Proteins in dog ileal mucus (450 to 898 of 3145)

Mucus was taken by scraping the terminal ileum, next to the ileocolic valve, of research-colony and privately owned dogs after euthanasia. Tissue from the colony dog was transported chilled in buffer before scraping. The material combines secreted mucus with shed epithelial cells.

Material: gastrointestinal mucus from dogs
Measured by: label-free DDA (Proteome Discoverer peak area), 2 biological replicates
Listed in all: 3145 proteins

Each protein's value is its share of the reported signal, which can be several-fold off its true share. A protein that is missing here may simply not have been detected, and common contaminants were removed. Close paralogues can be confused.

gene_name	description	amount (%)
UQCRC1	Ubiquinol-cytochrome c reductase core protein 1	0.034
YBX1	Y-box binding protein 1	0.033
NDUFS3	NADH:ubiquinone oxidoreductase core subunit S3	0.033
GCLC	Glutamate-cysteine ligase catalytic subunit	0.033
SLC3A2	Aamy domain-containing protein	0.033
PSME2	Proteasome activator subunit 2	0.033
HDGF	Heparin binding growth factor	0.033
CAPZA1	F-actin-capping protein subunit alpha	0.032
AK2	Adenylate kinase 2, mitochondrial	0.032
RHOA	Transforming protein RhoA	0.032
CDHR2	Cadherin related family member 2	0.032
TOM1L1	Target of myb1 like 1 membrane trafficking protein	0.032
MYO1D	Unconventional myosin-Id	0.032
RNPEP	Arginyl aminopeptidase	0.032
J9NXN8	Uncharacterized protein	0.031
A0A5F4CVW0	OxoGdeHyase_C domain-containing protein	0.031
A0A5F4BWZ1	Tr-type G domain-containing protein	0.031
GOT1	Aspartate aminotransferase	0.031
SLC3A1	Solute carrier family 3 member 1	0.031
COPA	Coatomer subunit alpha	0.031
SH3BGRL3	SH3 domain binding glutamate rich protein like 3	0.031
GOT2	Aspartate aminotransferase	0.031
ACAT1	Acetyl-CoA acetyltransferase 1	0.03
HNRNPH2	Heterogeneous nuclear ribonucleoprotein H2	0.03
STOM	Stomatin	0.03
RAB2A	Ras-related protein Rab-2A	0.03
TTC38	Tetratricopeptide repeat domain 38	0.03
A0A5F4C0Q5	TPR_REGION domain-containing protein	0.03
NT5C3A	5'-nucleotidase	0.03
RPL8	Ribosomal protein L8	0.029
COPB2	Coatomer subunit beta'	0.029
SERPINC1	Serpin family C member 1	0.029
ARHGDIB	Rho GDP dissociation inhibitor beta	0.029
A0A5F4C9T4	S5 DRBM domain-containing protein	0.029
EEF1B2	Eukaryotic translation elongation factor 1 beta 2	0.029
J9P4I5	Nucleoside diphosphate kinase	0.029
ANXA6	Annexin	0.029
NDUFS1	NADH:ubiquinone oxidoreductase core subunit S1	0.029
GALK2	Galactokinase 2	0.029
CYP2J2	Cytochrome P450 family 2 subfamily J member 2	0.029
PABPC1	Polyadenylate-binding protein	0.029
AHSG	Alpha 2-HS glycoprotein	0.029
CRYL1	Crystallin lambda 1	0.029
LOC611915	Uncharacterized protein	0.029
CTNNB1	Catenin beta-1	0.028
PSMA2	Proteasome subunit alpha type	0.028
PHB2	Prohibitin	0.028
AP1B1	AP complex subunit beta	0.028
CAPZA2	F-actin-capping protein subunit alpha-2	0.028
NME2	Nucleoside diphosphate kinase	0.028
LMNB1	Lamin B1	0.028
CORO2A	Coronin	0.028
UBQLN1	Ubiquilin 1	0.028
MLEC	Malectin	0.028
HYOU1	Hypoxia up-regulated 1	0.027
AP2B1	AP complex subunit beta	0.027
PFKP	6-phosphofructokinase	0.027
PSMA8	Proteasome subunit alpha type	0.027
TAX1BP3	Tax1-binding protein 3	0.027
LOC478196	Peptidase S1 domain-containing protein	0.027
ALDH1A2	Aldedh domain-containing protein	0.027
TPD52	Uncharacterized protein	0.027
LOC610164	Uncharacterized protein	0.027
ARPC1B	Actin-related protein 2/3 complex subunit	0.027
NDUFB10	NADH:ubiquinone oxidoreductase subunit B10	0.027
PSMB4	Proteasome subunit beta	0.027
ACTR1A	Alpha-centractin	0.027
CCT4	T-complex protein 1 subunit delta	0.027
ERP29	Endoplasmic reticulum protein 29	0.026
ALDH6A1	Aldehyde dehydrogenase 6 family member A1	0.026
RPL27	60S ribosomal protein L27	0.026
PPP2CA	Serine/threonine-protein phosphatase	0.026
J9P3Q3	UBIQUITIN_CONJUGAT_2 domain-containing protein	0.026
JUP	Uncharacterized protein	0.026
NNT	Nicotinamide nucleotide transhydrogenase	0.026
COPB1	Coatomer subunit beta	0.026
PCK2	Phosphoenolpyruvate carboxykinase 2, mitochondrial	0.026
AKR1B1	Uncharacterized protein	0.026
A0A5F4D296	Uncharacterized protein	0.026
AHCYL2	Adenosylhomocysteinase like 2	0.026
GCG	Glucagon	0.026
F1PX22	ATP synthase subunit alpha	0.026
E2RJ54	Uncharacterized protein	0.026
ESD	S-formylglutathione hydrolase	0.026
ATP5F1C	ATP synthase subunit gamma	0.026
LPCAT3	Lysophosphatidylcholine acyltransferase 3	0.026
NPM1	Uncharacterized protein	0.026
J9P9X2	Prohibitin	0.026
GSTK1	Glutathione S-transferase kappa	0.026
RPL17-C18orf32	RPL17-C18orf32 readthrough	0.026
ILVBL	IlvB acetolactate synthase like	0.026
GLOD4	Glyoxalase domain containing 4	0.025
FAU	40S ribosomal protein S30	0.025
NANS	N-acetylneuraminate synthase	0.025
LETM1	Leucine zipper and EF-hand containing transmembrane protein 1	0.025
DYRK1B	Dual specificity tyrosine phosphorylation regulated kinase 1B	0.025
NDUFV2	NADH dehydrogenase [ubiquinone] flavoprotein 2	0.025
UQCRFS1	Cytochrome b-c1 complex subunit Rieske, mitochondrial	0.025
YBX3	Y-box binding protein 3	0.025
HNRNPL	Heterogeneous nuclear ribonucleoprotein L	0.025
CCT2	Chaperonin containing TCP1 subunit 2	0.025
CEACAM28	Uncharacterized protein	0.025
ANXA3	Annexin	0.025
NDUFS2	NADH:ubiquinone oxidoreductase core subunit S2	0.025
SDHA	Succinate dehydrogenase [ubiquinone] flavoprotein subunit, mitochondrial	0.025
ECI1	Enoyl-CoA delta isomerase 1	0.025
PGM2	Phosphoglucomutase 2	0.025
PPP1CC	Serine/threonine-protein phosphatase	0.025
RPL10	Ribosomal_L16 domain-containing protein	0.024
C3	Complement C3	0.024
CPT2	Carnitine palmitoyltransferase 2	0.024
ERLIN2	ER lipid raft associated 2	0.024
SEC31A	SEC31 homolog A, COPII coat complex component	0.024
AHCYL1	Adenosylhomocysteinase like 1	0.024
RAB5C	Ras-related protein Rab-5C	0.024
J9P7Y9	Uncharacterized protein	0.024
GK	Uncharacterized protein	0.024
MGAM2	Maltase-glucoamylase 2 (putative)	0.024
SCP2	Sterol carrier protein 2	0.024
PYGB	Alpha-1,4 glucan phosphorylase	0.024
ETFB	Electron transfer flavoprotein subunit beta	0.024
ACOX1	Acyl-coenzyme A oxidase	0.024
DDX17	DEAD-box helicase 17	0.024
PPP1CB	Serine/threonine-protein phosphatase	0.024
ANXA8L1	Annexin	0.024
PLCB3	1-phosphatidylinositol 4,5-bisphosphate phosphodiesterase	0.024
HSPA4	Heat shock 70 kDa protein 4	0.024
ECHS1	Enoyl-CoA hydratase, short chain 1	0.023
TPT1	Tumor protein, translationally-controlled 1	0.023
IMPA1	Inositol-1-monophosphatase	0.023
RETNLB	Uncharacterized protein	0.023
DYNC1H1	Dynein cytoplasmic 1 heavy chain 1	0.023
CKB	Creatine kinase B-type	0.023
NDUFA4	Uncharacterized protein	0.023
ERLIN1	ER lipid raft associated 1	0.023
TXNRD1	Thioredoxin reductase 1	0.023
TMED2	Transmembrane p24 trafficking protein 2	0.023
PPP1CA	Serine/threonine-protein phosphatase	0.023
A0A5F4C6D8	GTP-binding nuclear protein Ran	0.023
PSMA5	Proteasome subunit alpha type	0.023
APBB1	Amyloid beta precursor protein binding family B member 1	0.023
RPL12	60S ribosomal protein L12	0.023
PABPC4	Polyadenylate-binding protein	0.023
CTNND1	Catenin delta 1	0.023
EHHADH	Enoyl-CoA hydratase and 3-hydroxyacyl CoA dehydrogenase	0.023
SOD2	Superoxide dismutase	0.023
SAR1B	Secretion associated Ras related GTPase 1B	0.022
RHOC	Uncharacterized protein	0.022
COTL1	Coactosin like F-actin binding protein 1	0.022
EIF6	Eukaryotic translation initiation factor 6	0.022
CELA1	Chymotrypsin-like elastase family member 1	0.022
LOC479668	Haptoglobin	0.022
USH1C	USH1 protein network component harmonin	0.022
SLC15A1	Solute carrier family 15 member 1	0.022
SHMT1	Serine hydroxymethyltransferase	0.022
PRKAR2A	Protein kinase cAMP-dependent type II regulatory subunit alpha	0.022
RPS17	40S ribosomal protein S17	0.022
CPNE2	Copine 2	0.022
APOA4	Apolipoprotein A-IV	0.022
A0A5K1U997	Ribosomal_L14e domain-containing protein	0.022
TMPO	Thymopoietin	0.022
APMAP	Adipocyte plasma membrane associated protein	0.022
ANXA7	Annexin	0.022
SET	Uncharacterized protein	0.022
RARS1	Arginyl-tRNA synthetase	0.021
CCT5	Chaperonin containing TCP1 subunit 5	0.021
LOC482600	ATP synthase subunit d, mitochondrial	0.021
RPS23	Ribosomal protein S23	0.021
SSR4	Signal sequence receptor subunit 4	0.021
EPS8L2	EPS8 like 2	0.021
ERP44	Endoplasmic reticulum protein 44	0.021
ACO1	Aconitase 1	0.021
DYNLRB1	Dynein light chain roadblock-type 1	0.021
PSAP	Prosaposin	0.021
DGAT1	O-acyltransferase	0.021
DDX3X	DEAD-box helicase 3 X-linked	0.021
GMFB	Glia maturation factor	0.021
AGPAT1	1-acyl-sn-glycerol-3-phosphate acyltransferase	0.021
SEC23B	Protein transport protein SEC23	0.021
LOC491817	Uncharacterized protein	0.021
ATP5PB	ATP synthase peripheral stalk-membrane subunit b	0.021
DSP	Desmoplakin	0.021
ATP2A3	Calcium-transporting ATPase	0.021
CCT7	T-complex protein 1 subunit eta	0.02
ITGA6	Integrin subunit alpha 6	0.02
VCL	Vinculin	0.02
MAPK1	Mitogen-activated protein kinase	0.02
F1PR84	Mitogen-activated protein kinase	0.02
AKR1E2	Aldo-keto reductase family 1 member E2	0.02
ARCN1	Coatomer subunit delta	0.02
CCT8	Chaperonin containing TCP1 subunit 8	0.02
RAB5B	RAB5B, member RAS oncogene family	0.02
FAAH	Fatty acid amide hydrolase	0.02
MAPK3	Mitogen-activated protein kinase	0.02
ARL6IP5	PRA1 family protein	0.02
RPS13	Ribosomal protein S13	0.02
F1PKU9	COX6C domain-containing protein	0.02
PRSS2	Peptidase S1 domain-containing protein	0.02
KYNU	Kynureninase	0.02
TGOLN2	Uncharacterized protein	0.02
HNRNPR	Heterogeneous nuclear ribonucleoprotein R	0.019
ATP2B1	Calcium-transporting ATPase	0.019
NPEPPS	Aminopeptidase	0.019
NAPRT	Nicotinate phosphoribosyltransferase	0.019
J9PAU6	Uncharacterized protein	0.019
GMDS	GDP-mannose 4,6-dehydratase	0.019
SEC23A	Protein transport protein SEC23	0.019
NDRG1	N-myc downstream regulated 1	0.019
J9NZA6	Uncharacterized protein	0.019
EHD1	EH domain containing 1	0.019
PCK1	Phosphoenolpyruvate carboxykinase 1	0.019
A0A5F4C3W8	Uncharacterized protein	0.019
PSMB2	Proteasome subunit beta	0.019
PFKL	ATP-dependent 6-phosphofructokinase	0.019
PSMC3	AAA domain-containing protein	0.019
DDX5	Uncharacterized protein	0.019
PRKCSH	Protein kinase C substrate 80K-H	0.019
MPP1	55 kDa erythrocyte membrane protein	0.019
EEF1D	Eukaryotic translation elongation factor 1 delta	0.019
TXNDC5	Thioredoxin domain containing 5	0.019
CORO1A	Coronin	0.018
WARS1	Tryptophanyl-tRNA synthetase	0.018
PSMA6	Proteasome subunit alpha type	0.018
LOC608055	Uncharacterized protein	0.018
KPNB1	Karyopherin subunit beta 1	0.018
SUCLG1	Succinate--CoA ligase	0.018
PDHA1	Pyruvate dehydrogenase E1 component subunit alpha, somatic form	0.018
ANXA5	Annexin	0.018
COMT	Catechol O-methyltransferase	0.018
ENTPD5	Ectonucleoside triphosphate diphosphohydrolase 5 (inactive)	0.018
SRSF2	Serine and arginine rich splicing factor 2	0.018
PICALM	Phosphatidylinositol binding clathrin assembly protein	0.018
BAAT	Bile acid-CoA:amino acid N-acyltransferase	0.018
DIABLO	Diablo IAP-binding mitochondrial protein	0.018
PPP2R1A	Protein phosphatase 2 scaffold subunit Aalpha	0.018
APRT	Adenine phosphoribosyltransferase	0.018
CTSA	Carboxypeptidase	0.018
SYNCRIP	Synaptotagmin binding cytoplasmic RNA interacting protein	0.018
ACAA1	Acetyl-CoA acyltransferase 1	0.018
PARK7	Parkinsonism associated deglycase	0.018
S100A11	Protein S100	0.017
RRAS	RAS related	0.017
ERAP1	Aminopeptidase	0.017
CMPK1	UMP-CMP kinase	0.017
SMS	Spermine synthase	0.017
KDSR	3-ketodihydrosphingosine reductase	0.017
SLC13A2	Solute carrier family 13 member 2	0.017
LRRC59	Leucine rich repeat containing 59	0.017
COPE	Coatomer subunit epsilon	0.017
CYP3A26	Uncharacterized protein	0.017
MAT2A	S-adenosylmethionine synthase	0.017
CSNK2A1	Protein kinase domain-containing protein	0.017
HSDL2	Hydroxysteroid dehydrogenase like 2	0.017
FLNC	Filamin C	0.017
VPS26A	VPS26, retromer complex component A	0.017
GANAB	Glucosidase II alpha subunit	0.017
OAT	Ornithine aminotransferase	0.017
LDHB	L-lactate dehydrogenase	0.017
CAPN1	Calpain 1	0.017
LASP1	LIM and SH3 protein 1	0.017
RBKS	Ribokinase	0.017
TFG	Trafficking from ER to golgi regulator	0.016
EIF5A	Eukaryotic translation initiation factor 5A	0.016
LOC100686488	Uncharacterized protein	0.016
CPNE8	Copine 8	0.016
DARS1	Aspartyl-tRNA synthetase	0.016
GUSB	Beta-glucuronidase	0.016
COPZ1	Coatomer subunit zeta	0.016
VPS35	Vacuolar protein sorting-associated protein 35	0.016
HNRNPA0	Heterogeneous nuclear ribonucleoprotein A0	0.016
DDX39B	Spliceosome RNA helicase DDX39B	0.016
IQGAP2	IQ motif containing GTPase activating protein 2	0.016
A0A5F4C4Z4	Uncharacterized protein	0.016
AGPAT2	1-acyl-sn-glycerol-3-phosphate acyltransferase	0.016
CASP7	Caspase 7	0.016
SUCLA2	Succinate--CoA ligase	0.016
LRPPRC	Leucine rich pentatricopeptide repeat containing	0.016
GNA14	G protein subunit alpha 14	0.016
PREP	Prolyl endopeptidase	0.016
PYGM	Alpha-1,4 glucan phosphorylase	0.016
RAB11B	RAB11B, member RAS oncogene family	0.016
E2QUJ4	Cleavage and polyadenylation specificity factor subunit 5	0.016
CAT	Catalase	0.016
OXCT1	Succinyl-CoA:3-ketoacid-coenzyme A transferase	0.016
SMIM24	Small integral membrane protein 24	0.016
CAND1	Cullin associated and neddylation dissociated 1	0.016
FUCA1	Alpha-L-fucosidase	0.016
CYC1	Cytochrome c1	0.016
ADH5	S-(hydroxymethyl)glutathione dehydrogenase	0.016
J9NVM0	L-lactate dehydrogenase	0.016
PA2G4	Proliferation-associated 2G4	0.016
LMAN2	Vesicular integral-membrane protein VIP36	0.015
PSMB10	Proteasome subunit beta	0.015
FBP1	Fructose-bisphosphatase 1	0.015
CSE1L	Chromosome segregation 1 like	0.015
RPL23	60S ribosomal protein L23	0.015
RPS27L	40S ribosomal protein S27	0.015
CPS1	Carbamoyl-phosphate synthase 1	0.015
PAICS	AIRC domain-containing protein	0.015
DNM2	Dynamin 2	0.015
ITGB4	Integrin beta	0.015
FLNA	Filamin A	0.015
MACROH2A1	Core histone macro-H2A	0.015
SUB1	SUB1 regulator of transcription	0.015
EIF4A3	Eukaryotic translation initiation factor 4A3	0.015
CCT3	T-complex protein 1 subunit gamma	0.015
ITGB1	Integrin beta	0.015
SGPL1	Sphingosine-1-phosphate lyase 1	0.015
COPG1	Coatomer subunit gamma	0.015
PM20D1	Peptidase M20 domain containing 1	0.015
SND1	Staphylococcal nuclease domain-containing protein	0.015
SERPINB5	Serpin family B member 5	0.015
CNDP1	Carnosine dipeptidase 1	0.015
HNRNPUL2	Uncharacterized protein	0.015
PSMD11	Proteasome 26S subunit, non-ATPase 11	0.015
HSD17B4	Hydroxysteroid 17-beta dehydrogenase 4	0.015
NDUFA9	NADH:ubiquinone oxidoreductase subunit A9	0.015
J9P8Z3	ATP synthase subunit d, mitochondrial	0.015
CYB5R3	NADH-cytochrome b5 reductase	0.015
NDUFA5	Uncharacterized protein	0.014
SNRPD3	Small nuclear ribonucleoprotein Sm D3	0.014
RRAS2	RAS related 2	0.014
UQCRH	Cytochrome b-c1 complex subunit 6	0.014
CCT6A	Chaperonin containing TCP1 subunit 6A	0.014
GPD1	Glycerol-3-phosphate dehydrogenase	0.014
SEC24C	SEC24 homolog C, COPII coat complex component	0.014
DDTL	D-dopachrome tautomerase like	0.014
PYGL	Alpha-1,4 glucan phosphorylase	0.014
ECHDC2	Enoyl-CoA hydratase domain containing 2	0.014
CNPY2	Saposin B-type domain-containing protein	0.014
ELAVL1	ELAV-like protein	0.014
MISP	Mitotic spindle positioning	0.014
RBM47	RNA-binding protein 47	0.014
J9PB41	Peroxiredoxin	0.014
NIPSNAP2	Nipsnap homolog 2	0.013
SRI	Sorcin	0.013
HNRNPDL	Heterogeneous nuclear ribonucleoprotein D like	0.013
RPS15	Ribosomal protein S15	0.013
ACLY	ATP-citrate synthase	0.013
CYRIB	Family with sequence similarity 49 member B	0.013
A1BG	Alpha-1-B glycoprotein	0.013
NDUFS8	NADH:ubiquinone oxidoreductase core subunit S8	0.013
PDHB	Pyruvate dehydrogenase E1 component subunit beta	0.013
PDXDC1	Pyridoxal dependent decarboxylase domain containing 1	0.013
VASP	Vasodilator-stimulated phosphoprotein	0.013
APOB	Apolipoprotein B	0.013
ASAH1	N-acylsphingosine amidohydrolase 1	0.013
SF3B1	Splicing factor 3b subunit 1	0.013
RIDA	Reactive intermediate imine deaminase A homolog	0.013
FAM162A	Family with sequence similarity 162 member A	0.013
PDCD10	Programmed cell death 10	0.013
NDUFA2	NADH dehydrogenase [ubiquinone] 1 alpha subcomplex subunit 2	0.013
GNAQ	Guanine nucleotide-binding protein G(q) subunit alpha	0.013
SPTBN1	Spectrin beta chain	0.013
F1PX34	Polypeptide N-acetylgalactosaminyltransferase	0.013
EIF3A	Eukaryotic translation initiation factor 3 subunit A	0.013
TOP1	DNA topoisomerase I	0.013
TWF1	Twinfilin actin binding protein 1	0.013
COX7A2L	Cytochrome c oxidase subunit 7A2 like	0.013
PRXL2A	Peroxiredoxin like 2A	0.013
A0A5F4CXR9	Uncharacterized protein	0.013
TXN2	Thioredoxin 2	0.013
PRKACA	cAMP-dependent protein kinase catalytic subunit alpha	0.013
GIMAP4	GTPase, IMAP family member 4	0.013
GSR	Glutathione-disulfide reductase	0.013
FAM3D	Family with sequence similarity 3 member D	0.013
FASN	Fatty acid synthase	0.013
MYL1	Myosin light chain 1	0.013
MYL3	Myosin light chain 3	0.013
TM9SF3	Transmembrane 9 superfamily member	0.012
ATIC	5-aminoimidazole-4-carboxamide ribonucleotide formyltransferase/IMP cyclohydrolase	0.012
SPTAN1	Spectrin alpha, non-erythrocytic 1	0.012
AP2A2	AP-2 complex subunit alpha	0.012
UGGT1	UDP-glucose glycoprotein glucosyltransferase 1	0.012
NUTF2	NTF2 domain-containing protein	0.012
VAT1	Vesicle amine transport 1	0.012
ALDH1L1	Aldehyde dehydrogenase 1 family member L1	0.012
RAC1	Ras-related C3 botulinum toxin substrate 1	0.012
PTGR2	Uncharacterized protein	0.012
CHMP4B	Charged multivesicular body protein 4B	0.012
LZIC	Leucine zipper and CTNNBIP1 domain containing	0.012
TAP1	Uncharacterized protein	0.012
KARS1	Lysine--tRNA ligase	0.012
A0A5F4DKR3	Sm domain-containing protein	0.012
RPS10	S10_plectin domain-containing protein	0.012
CAMK2D	Calcium/calmodulin dependent protein kinase II delta	0.012
A0A5F4DCP5	Uncharacterized protein	0.012
SAR1A	Secretion associated Ras related GTPase 1A	0.012
SLC5A8	Solute carrier family 5 member 8	0.012
LOC489851	Uncharacterized protein	0.012
STAT1	Signal transducer and activator of transcription	0.012
ASPH	Aspartate beta-hydroxylase	0.012
HNRNPH3	Heterogeneous nuclear ribonucleoprotein H3	0.012
CGN	Cingulin	0.012
GSDME	Gasdermin E	0.012
SARS1	Seryl-tRNA synthetase	0.012
UBE2L3	Ubiquitin conjugating enzyme E2 L3	0.012
A0A5F4CDJ7	Uncharacterized protein	0.012
EIF4G1	Eukaryotic translation initiation factor 4 gamma 1	0.012
HINT2	Histidine triad nucleotide binding protein 2	0.011
DLA-DQA1	Ig-like domain-containing protein	0.011
CPNE3	Copine 3	0.011
APEH	Acylaminoacyl-peptide hydrolase	0.011
FDPS	Farnesyl diphosphate synthase	0.011
OXSR1	Oxidative stress responsive kinase 1	0.011
SEC13	SEC13 homolog, nuclear pore and COPII coat complex component	0.011
HMGCL	3-hydroxy-3-methylglutaryl-CoA lyase	0.011
GDPD3	Glycerophosphodiester phosphodiesterase domain containing 3	0.011
OSTF1	Osteoclast stimulating factor 1	0.011
U2AF2	U2 snRNP auxiliary factor large subunit	0.011
TSTA3	Tissue specific transplantation antigen P35B	0.011
SNRPG	Small nuclear ribonucleoprotein G	0.011
SDF4	Stromal cell derived factor 4	0.011
SNRNP70	Small nuclear ribonucleoprotein U1 subunit 70	0.011
PPP1R7	Protein phosphatase 1 regulatory subunit 7	0.011
HNRNPM	Heterogeneous nuclear ribonucleoprotein M	0.011
PPIL1	Peptidyl-prolyl cis-trans isomerase	0.011
RTCB	RNA-splicing ligase RtcB homolog	0.011
MTAP	S-methyl-5'-thioadenosine phosphorylase	0.011
PCBP2	Uncharacterized protein	0.011
ENPP3	Ectonucleotide pyrophosphatase/phosphodiesterase 3	0.011
RPL24	Ribosomal protein L24	0.011
IMMT	MICOS complex subunit MIC60	0.011
GNAI3	G protein subunit alpha i3	0.011
HEPH	Hephaestin	0.011
PGRMC1	Progesterone receptor membrane component 1	0.011
A0A5F4BUH3	Uncharacterized protein	0.011
DLAT	Acetyltransferase component of pyruvate dehydrogenase complex	0.011
ETFDH	Electron transfer flavoprotein-ubiquinone oxidoreductase	0.011
NDUFS7	NADH:ubiquinone oxidoreductase core subunit S7	0.011
MME	Uncharacterized protein	0.011
E2RN27	Uncharacterized protein	0.011
STRAP	Serine/threonine kinase receptor associated protein	0.011
TMEM132B	Acetoacetyl-CoA synthetase	0.01
PSMA3	Proteasome subunit alpha type	0.01
DCTN2	Dynactin subunit 2	0.01
RPS12	40S ribosomal protein S12	0.01
GNA13	G protein subunit alpha 13	0.01
RBBP4	RB binding protein 4, chromatin remodeling factor	0.01
EIF3L	Eukaryotic translation initiation factor 3 subunit L	0.01
TCP1	T-complex 1	0.01
AIMP1	Aminoacyl tRNA synthetase complex interacting multifunctional protein 1	0.01
GPX2	Glutathione peroxidase	0.01
PSMD12	Proteasome 26S subunit, non-ATPase 12	0.01
TJP2	Tight junction protein ZO-2	0.01
SPCS3	Signal peptidase complex subunit 3	0.01
LAMP1	Lysosomal associated membrane protein 1	0.01
PITPNA	Phosphatidylinositol transfer protein alpha	0.01
ARPC5L	Actin-related protein 2/3 complex subunit 5	0.01